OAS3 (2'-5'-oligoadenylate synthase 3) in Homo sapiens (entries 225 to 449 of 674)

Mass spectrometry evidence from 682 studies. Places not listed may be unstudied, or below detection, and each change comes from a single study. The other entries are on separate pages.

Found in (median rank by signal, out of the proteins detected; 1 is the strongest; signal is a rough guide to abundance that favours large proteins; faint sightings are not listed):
• HCT-15 cells [no. 2200 of 5400 (1 study)]
• colorectal tumor [no. 2100 of 5100 (4 studies, 1400 to 3000)]
• low-grade serous ovarian carcinoma cell lines [no. 2200 of 5500 (1 study)]
• AML blasts [no. 2300 of 5800 (2 studies, 1500 to 3100)]
• HPNE cells [no. 2100 of 4900 (1 study)]
• NALM-6 cells [no. 2700 of 8100 (1 study)]
• SK-N-SH cells (Homo sapiens with Japanese encephalitis virus) [no. 1700 of 3200 (1 study)]
• A375 cells [no. 2300 of 6100 (11 studies, middle half 1400 to 2600)]
• Merkel cell carcinoma xenograft tumor (Homo sapiens with Mus musculus) [no. 3100 of 11000 (1 study)]
• EA.hy926 cells [no. 2700 of 7900 (2 studies, 2300 to 3100)]
• DKFZ-BT66 cells [no. 2300 of 5700 (1 study)]
• SK-N-BE(2)-C cells [no. 2100 of 4700 (1 study)]
• skin organoid epidermis [no. 2500 of 7100 (1 study)]
• DU145 cells [no. 2400 of 6200 (2 studies, 2200 to 2600)]
• WaGa cells (Homo sapiens with Merkel cell polyomavirus) [no. 2000 of 4200 (1 study)]
• colon cancer cells [no. 2400 of 6100 (1 study)]
• RT-112 cells [no. 1500 of 2600 (2 studies, 1400 to 1700)]
• HBEC3-KT cells [no. 2100 of 4600 (1 study)]
• conventional CD4+ T cells [no. 1700 of 3000 (1 study)]
• SK-OV-3 cells [no. 1900 of 3900 (3 studies, 1200 to 2800)]
• bile duct [no. 2100 of 4600 (1 study)]
• RD cells [no. 2700 of 7700 (2 studies)]
• VCaP cells [no. 2500 of 6300 (2 studies, 2300 to 2600)]
• dermal fibroblasts [no. 2700 of 7500 (2 studies, 1800 to 3600)]
• BT-20 cells [no. 2400 of 6000 (2 studies, 2200 to 2700)]
• TEX cells [no. 2600 of 6800 (1 study)]
• OV81.2 cells [no. 2700 of 7200 (1 study)]
• meninges [no. 1800 of 3100 (1 study)]
• tumor [no. 2500 of 6200 (1 study)]
• pelvis bone marrow [no. 2400 of 5500 (1 study)]
• ACHN cells [no. 1900 of 3400 (1 study)]
• JHOC-5 cells [no. 2600 of 6900 (2 studies, 2000 to 3300)]
• TT cells [no. 2900 of 8100 (1 study)]
• stratum corneum [no. 1900 of 3500 (1 study)]
• H1299 cells [no. 2500 of 5900 (2 studies, 2200 to 2800)]
• tumor interstitial fluid [no. 1500 of 2200 (1 study)]
• PeTa cells [no. 2000 of 3700 (1 study)]
• jejunal mucosa [no. 2600 of 6400 (1 study)]
• CD34+ bone marrow cells [no. 2100 of 4100 (1 study)]
• BE(2)-C cells [no. 2800 of 7400 (1 study)]
• MFM223 and MDA-MB-231 cells [no. 2700 of 6900 (1 study)]
• skin tumor [no. 2600 of 6500 (1 study)]
• hepatocyte spheroids [no. 1900 of 3200 (1 study)]
• KM12 cells [no. 2700 of 6700 (1 study)]
• NCI-H1975 cells [no. 2400 of 5500 (2 studies, 1200 to 3700)]
• RPMI 8226 cells [no. 2300 of 4900 (1 study)]
• RERF-LC-KJ cells [no. 1900 of 3300 (1 study)]
• regulatory T cells [no. 1800 of 3100 (1 study)]
• CD3+ T cells [no. 1800 of 3100 (1 study)]
• pancreatic stroma [no. 2400 of 5300 (1 study)]
• thymus [no. 1800 of 3100 (1 study)]
• HEK293A cells [no. 2200 of 4400 (1 study)]
• gingival crevicular fluid (Homo sapiens with microbial community) [no. 1700 of 2500 (1 study)]
• pancreas [no. 2600 of 6200 (3 studies, 2600 to 2800)]
• MelJuSo cells [no. 2400 of 5000 (2 studies)]
• HFFF-TERT fibroblasts (Homo sapiens with human cytomegalovirus) [no. 2600 of 5800 (1 study)]
• C-28/I2 cells [no. 2100 of 3800 (1 study)]
• patient-derived glioblastoma cells [no. 2200 of 4100 (1 study)]
• prostate tumor orthograft (Homo sapiens with Mus musculus) [no. 1900 of 3000 (1 study)]
• Caki-2 cells [no. 2000 of 3300 (1 study)]
• pancreatic neuroendocrine neoplasm [no. 2900 of 7000 (1 study)]
• Caco-2 cells [no. 2700 of 6000 (4 studies, 1000 to 3600)]
• HGEK-16 gingival keratinocytes (Homo sapiens with Aggregatibacter actinomycetemcomitans) [no. 2000 of 3300 (1 study)]
• A375R cells [no. 2600 of 5600 (1 study)]
• skull [no. 2300 of 4200 (2 studies, 2200 to 2400)]
• SK-HEP-1 cells [no. 2100 of 3600 (1 study)]
• LGG275 astrocytoma cells [no. 2600 of 5300 (1 study)]
• ARPE-19 cells [no. 2900 of 6600 (2 studies, 1700 to 4100)]
• kidney endothelial cells [no. 3300 of 8500 (1 study)]
• CHLA-266 cells [no. 1900 of 2700 (1 study)]
• Panc-1 cells [no. 3000 of 7200 (4 studies, 2500 to 3400)]
• exocrine pancreas parenchyma [no. 2700 of 5900 (1 study)]
• MDA-MB-231 cells [no. 2900 of 6400 (13 studies, middle half 2500 to 3700)]
• LX-2 cells [no. 3100 of 7300 (2 studies, 3000 to 3100)]
• OE19 cells [no. 2000 of 3200 (1 study)]
• H1792 cells [no. 1900 of 2900 (1 study)]
• liver endothelial cells [no. 3300 of 8400 (1 study)]
• cultured breast cell line [no. 3000 of 6900 (1 study)]
• HFFF-TERT fibroblasts [no. 3000 of 6900 (2 studies, 2700 to 3400)]
• HGEK-16 gingival keratinocytes (Homo sapiens with Aggregatibacter aphrophilus) [no. 2100 of 3300 (1 study)]
• pancreatic cancer cells [no. 2900 of 6300 (1 study)]
• colon organoids [no. 2700 of 5400 (2 studies, 2200 to 3300)]
• ECRF24 cells [no. 2100 of 3300 (1 study)]
• glioblastoma stem cells [no. 2200 of 3400 (1 study)]
• WM239A cells [no. 3100 of 7200 (1 study)]
• GP2d cells [no. 2900 of 6200 (1 study)]
• HFFF-TERT fibroblasts (Homo sapiens with Vaccinia virus) [no. 3100 of 6900 (2 studies, 2700 to 3500)]
• hTERT RPE-1 cells [no. 3300 of 7800 (2 studies, 2000 to 4600)]
• pancreatic cancer cell lines [no. 2200 of 3500 (1 study)]
• hepatocytes [no. 2700 of 5200 (1 study)]
• HGEK-16 gingival keratinocytes (Homo sapiens with Aggregatibacter aphrophilus with Aggregatibacter actinomycetemcomitans) [no. 2200 of 3300 (1 study)]
• cerebral organoids [no. 3300 of 7800 (1 study)]
• BT-474 cells [no. 3300 of 7700 (2 studies, 1800 to 4800)]
• HGEK-16 gingival keratinocytes [no. 2100 of 3100 (1 study)]
• SW1463 cells [no. 3500 of 8600 (1 study)]
• aortic endothelial cells [no. 3500 of 8600 (1 study)]
• brain microvascular endothelial cells [no. 2800 of 5300 (3 studies, 2600 to 3200)]
• MM.1S cells [no. 3300 of 7600 (2 studies, 2600 to 4100)]
• bronchial epithelial cells [no. 2600 of 4600 (2 studies, 2000 to 3200)]
• HUVEC [no. 3300 of 7300 (4 studies, 1200 to 4700)]
• cancer cell lines [no. 3200 of 6900 (2 studies, 1900 to 4500)]
• granulosa cells [no. 2800 of 5200 (2 studies, 2700 to 2900)]
• paraganglioma [no. 2300 of 3500 (1 study)]
• HSC-6 cells [no. 2200 of 3200 (1 study)]
• HCC1937 cells [no. 2500 of 4100 (1 study)]
• DLD-1 cells [no. 2600 of 4600 (5 studies, 1200 to 4200)]
• JeKo-1 cells [no. 2900 of 5500 (1 study)]
• A673 cells [no. 3100 of 6300 (1 study)]
• AML cells [no. 3000 of 6000 (3 studies, 2700 to 3900)]
• jejunal enteroids [no. 3200 of 6700 (1 study)]
• chronic lymphocytic leukemia cells [no. 2400 of 3800 (3 studies, 1800 to 2600)]
• dermal lymphatic endothelial cells [no. 2700 of 4600 (1 study)]
• SUM159PT cells [no. 3100 of 6000 (4 studies, 560 to 4700)]
• platelets [no. 2400 of 3800 (2 studies, 2300 to 2600)]
• A431/CCKBR cells [no. 2400 of 3500 (1 study)]
• KM12L4a cells [no. 3000 of 5600 (1 study)]
• SW48 cells [no. 2300 of 3400 (1 study)]
• CuFi-5 cells [no. 2400 of 3700 (1 study)]
• BJ-5ta cells [no. 3200 of 6400 (1 study)]
• leukemic stem/progenitor cells [no. 3600 of 7800 (1 study)]
• colon mucosa [no. 2800 of 4900 (1 study)]
• blood outgrowth endothelial cells [no. 3700 of 8300 (1 study)]
• monocyte-derived mature dendritic cells (Homo sapiens with Human alphaherpesvirus 2) [no. 2500 of 3800 (1 study)]
• skull bone marrow [no. 2700 of 4300 (1 study)]
• HaCaT cells (Homo sapiens with Human alphaherpesvirus 1) [no. 3100 of 5800 (1 study)]
• peripheral blood AML blasts [no. 3000 of 5500 (1 study)]
• Huh7 cells [no. 3500 of 7400 (5 studies, 1100 to 6900)]
• limbal epithelial stem cells [no. 2600 of 4100 (1 study)]
• white matter [no. 3400 of 6900 (1 study)]
• bone marrow mesenchymal stem cells [no. 3400 of 7100 (1 study)]
• carotid atherosclerotic plaque [no. 2700 of 4400 (1 study)]
• bone marrow plasma cells [no. 2900 of 4900 (2 studies, 2700 to 3000)]
• CCRF-CEM cells [no. 2500 of 3600 (1 study)]
• LNCaP cells [no. 3200 of 6000 (5 studies, 1700 to 4300)]
• colon [no. 2700 of 4400 (3 studies, 2200 to 2900)]
• mammary epithelial and breast cancer cell lines [no. 2700 of 4300 (1 study)]
• cardiac endothelial cells [no. 3800 of 8400 (1 study)]
• pancreatic islets [no. 3200 of 5800 (2 studies, 2200 to 4200)]
• monocyte-derived mature dendritic cells [no. 2600 of 3800 (1 study)]
• Jurkat cells [no. 3500 of 6800 (11 studies, middle half 2400 to 4100)]
• peripheral blood leukemia cells [no. 3200 of 5600 (3 studies, 2600 to 3400)]
• heart left ventricle [no. 3500 of 6800 (2 studies, 3300 to 3600)]
• myocardium [no. 3300 of 6000 (1 study)]
• 22Rv1 cells [no. 3100 of 5500 (2 studies, 2500 to 3700)]
• SW620 cells [no. 3500 of 6800 (3 studies, 2400 to 4500)]
• brain [no. 3200 of 5700 (2 studies, 3000 to 3400)]
• jejunal enterocytes [no. 3300 of 6200 (1 study)]
• temporal cortex [no. 3100 of 5300 (1 study)]
• intracellular in epithelial cells (Pseudomonas aeruginosa with Homo sapiens) [no. 2800 of 4200 (1 study)]
• VL-17A cells [no. 3300 of 6100 (1 study)]
• HepG2 cells [no. 3600 of 7000 (16 studies, middle half 2400 to 3900)]
• cholangiocytes [no. 3700 of 7500 (1 study)]
• KG-1a cells [no. 3300 of 6000 (1 study)]
• aortic valve [no. 2700 of 3800 (1 study)]
• Ramos cells [no. 3500 of 6700 (2 studies, 2900 to 4100)]
• monocyte-derived mature dendritic cells (Homo sapiens with Human alphaherpesvirus 1) [no. 2700 of 3900 (1 study)]
• EGI-1 cells [no. 3300 of 5800 (1 study)]
• prostate cancer cells [no. 4000 of 8400 (2 studies, 1900 to 6100)]
• SH-SY5Y cells [no. 4100 of 8700 (5 studies, 3700 to 5200)]
• iPSC-derived endothelial cells [no. 3600 of 6700 (1 study)]
• HepAD38 cells [no. 2900 of 4400 (1 study)]
• skeletal muscle [no. 3100 of 5100 (1 study)]
• SK-MEL-2 cells [no. 3600 of 6600 (1 study)]
• patient-derived tumoroids [no. 3600 of 6600 (1 study)]
• U2OS cells [no. 3800 of 7400 (7 studies, 2200 to 4600)]
• HEK293 cells [no. 3300 of 5500 (7 studies, 2300 to 4600)]
• TIG-3 cells [no. 3600 of 6700 (1 study)]
• colon goblet cells [no. 3600 of 6800 (1 study)]
• UM-UC-3 cells [no. 3200 of 5200 (1 study)]
• thoracic aorta [no. 3700 of 6800 (1 study)]
• bronchial epithelial cells (Homo sapiens with Severe acute respiratory syndrome coronavirus 2) [no. 3300 of 5400 (1 study)]
• CaOV3 cells [no. 3200 of 5000 (1 study)]
• testis [no. 3400 of 5700 (1 study)]
• iPSC-derived astrocytes (Homo sapiens with JC polyomavirus) [no. 3900 of 7600 (1 study)]
• colorectal adenoma [no. 3200 of 5200 (2 studies, 3100 to 3400)]
• lung endothelial cells [no. 4200 of 8500 (1 study)]
• T-ALL cells [no. 3900 of 7500 (1 study)]
• exocrine pancreas [no. 3500 of 5800 (2 studies, 2700 to 4200)]
• neutrophils [no. 3200 of 5000 (1 study)]
• HEL cells [no. 3400 of 5500 (1 study)]
• osteosarcoma cells [no. 3900 of 7100 (1 study)]
• bronchial epithelial cells (Homo sapiens with Severe acute respiratory syndrome-related coronavirus) [no. 3400 of 5400 (1 study)]
• hepatic stellate cells [no. 3700 of 6400 (1 study)]
• kidney [no. 3300 of 5200 (2 studies, 2700 to 4000)]
• KYSE-270 cells [no. 4200 of 8300 (1 study)]
• left ventricle [no. 3800 of 6700 (2 studies, 2800 to 4800)]
• Hep3B2.1-7 cells [no. 3800 of 6600 (1 study)]
• OVCAR-3 cells [no. 4400 of 8700 (2 studies, 4000 to 4800)]
• transplanted colon organoids [no. 3900 of 6700 (1 study)]
• luminal progenitor cells [no. 3700 of 5800 (1 study)]
• sperm [no. 4000 of 6800 (2 studies, 3200 to 4800)]
• primary hepatocytes [no. 3500 of 5400 (2 studies, 3400 to 3700)]
• PEO1 cells [no. 3800 of 6300 (1 study)]
• LS174T cells [no. 3800 of 6000 (1 study)]
• proximal tubular epithelial cells [no. 3900 of 6400 (1 study)]
• osteoblasts [no. 4200 of 7100 (1 study)]
• OECM-1 cells [no. 4100 of 6700 (1 study)]
• RCC4 cells [no. 4000 of 6300 (1 study)]
• kidney tubulointerstitium [no. 4200 of 6800 (1 study)]
• SW480 cells [no. 4500 of 7900 (3 studies, 3400 to 4500)]
• HEK293T cells [no. 4600 of 7900 (4 studies, 3600 to 6200)]
• HT-1080 cells [no. 4700 of 8500 (2 studies, 4600 to 4900)]
• LM2 cells [no. 4400 of 7400 (1 study)]
• K562 cells [no. 4800 of 8100 (1 study)]
• embryoid bodies [no. 5100 of 8900 (1 study)]
• OV231 cells [no. 4600 of 7200 (1 study)]
• MIA PaCa-2 cells [no. 4800 of 7800 (2 studies, 4300 to 5400)]
• SaOS-2 cells [no. 4700 of 7000 (1 study)]
• endothelial colony forming cells [no. 5200 of 8300 (1 study)]
• foreskin fibroblasts [no. 4900 of 7200 (1 study)]
• lentoid bodies [no. 5300 of 8700 (1 study)]
• QBI-293 cells [no. 4800 of 7000 (1 study)]
• RC-K8 cells [no. 5200 of 7800 (1 study)]
• A2780 cells [no. 5000 of 7300 (1 study)]
• SK-MEL-147 cells [no. 5300 of 8000 (1 study)]
• brain endothelial cells [no. 5600 of 8500 (1 study)]
• lymphoma cell lines [no. 6300 of 9100 (1 study)]

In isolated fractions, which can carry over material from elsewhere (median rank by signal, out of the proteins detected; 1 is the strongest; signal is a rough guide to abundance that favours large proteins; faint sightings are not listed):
• SiHa cells, cytoplasm [no. 280 of 2200 (1 study)]
• fibroblasts, organelles (Homo sapiens with Murine respirovirus) [no. 620 of 6700 (1 study)]
• pancreatic cancer cell lines, nucleus [no. 420 of 2800 (1 study)]
• MCF-7 cells, extracellular vesicles [no. 370 of 2100 (1 study)]
• HT-1197 cells, amyloid fraction [no. 370 of 1500 (1 study)]
• fibroblasts, organelles [no. 930 of 6700 (1 study)]
• vascular smooth muscle cells, extracellular vesicles [no. 720 of 3900 (1 study)]
• virions (Human betaherpesvirus 5 with Homo sapiens) [no. 700 of 2800 (1 study)]